S100pbp S100P-binding protein in Mus musculus [Q9D5K4]

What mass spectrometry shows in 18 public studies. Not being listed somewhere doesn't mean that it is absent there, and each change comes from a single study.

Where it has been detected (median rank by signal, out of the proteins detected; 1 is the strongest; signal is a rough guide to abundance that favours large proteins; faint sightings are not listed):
- hepatoma cells; #2800 of 8600 (1 study)
- spermatocytes; #3200 of 7000 (1 study)
- Th17 cells; #3300 of 6000 (1 study)
- spermatogonia; #3800 of 7300 (1 study)
- pluripotent stem cells; #3800 of 7000 (1 study)
- B cells; #4000 of 7500 (1 study)
- embryonic stem cells; #3600 of 5800 (4 studies, 2200 to 4000)
- activated CD4+ T cells; #3400 of 4800 (1 study)
- round spermatids; #4800 of 7000 (1 study)
- testis; #5600 of 8900 (2 studies, 4600 to 6700)

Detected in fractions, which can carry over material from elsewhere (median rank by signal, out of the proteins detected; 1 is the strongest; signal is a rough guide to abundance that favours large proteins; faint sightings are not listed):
- pluripotent stem cells, chromatin; #1300 of 5600 (1 study)
- embryonic stem cells, chromatin; #2100 of 7900 (1 study)

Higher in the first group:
- anti-CD40 + IL-4 (40 h) vs naive — B cells purified from lymph nodes of adult C57BL/6 mice — quantified only in CD40 + IL-4 (n=3)
- anti-IgM + anti-CD40 + IL-4 (40 h) vs naive — B cells purified from lymph nodes of adult C57BL/6 mice — quantified only in IgM + CD40 + IL-4 (n=3)
- anti-IgM + IL-4 (40 h) vs naive — B cells purified from lymph nodes of adult C57BL/6 mice — quantified only in IgM + IL-4 (n=3)
- 2i + LIF medium vs serum + LIF medium — 46C mouse embryonic stem cells — 2.1x (n=2)
- round spermatids vs late diplotene spermatocytes — sorted male germ cells from mouse testis — 2x (n=3)

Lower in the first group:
- TLR9 ligand added vs none, in wild-type B cells stimulated with anti-IgM and anti-CD40 — splenic CD23+ B cells from mice, purified and stimulated in vitro — 1.4x (n=4)
- TLR9 ligand added vs none, in Rock1 knockout B cells stimulated with anti-IgM and anti-CD40 — splenic CD23+ B cells from mice, purified and stimulated in vitro — 1.3x (n=4)
- early diplotene vs late pachytene spermatocytes — sorted male germ cells from mouse testis — 1.9x (n=3)

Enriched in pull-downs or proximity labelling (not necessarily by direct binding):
- anti-TPR IP vs control rabbit serum IP — immunoprecipitates from wild-type E16.5 foetal testes of mice — quantified only in TPR IP (n=3)
- PSD95 intrabody-TurboID vs control TurboID, wild-type mice, 6 months — biotinylated proteins captured from hippocampal CA1 pyramidal neurons of mice — quantified only in WT 6m PSD95 (n=4)

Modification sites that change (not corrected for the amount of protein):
- S294 phosphorylation (Q9D5K4): 4OHT induction of cRAF-ErT2 (2 h) vs non-induced, both with DMSO — Erk1-knockout, Erk2-null mouse embryonic stem cells expressing analogue-sensitive Erk2 Q103A and inducible cRAF-ErT2 — 3.9x higher (n=3)
- S294 phosphorylation (Q9D5K4): 1-NM-PP1 vs DMSO pretreatment, both with 4OHT induction — Erk1-knockout, Erk2-null mouse embryonic stem cells expressing analogue-sensitive Erk2 Q103A and inducible cRAF-ErT2 — 2.6x lower (n=3)